Plasmodium falciparum PF3D7_1025300 Aspartyl protease [Q8IJF2]

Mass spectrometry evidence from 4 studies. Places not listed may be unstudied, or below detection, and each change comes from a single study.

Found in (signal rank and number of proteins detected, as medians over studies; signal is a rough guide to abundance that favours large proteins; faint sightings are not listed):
• gametocytes — no. 550 of 4300 (1 study)
• cultured cells — no. 750 of 3800 (2 studies, 600 to 890)
• asexual blood stage (Plasmodium falciparum with Homo sapiens) — no. 1400 of 5900 (1 study)
• cultured cells (Plasmodium falciparum with Homo sapiens) — no. 1100 of 2600 (1 study)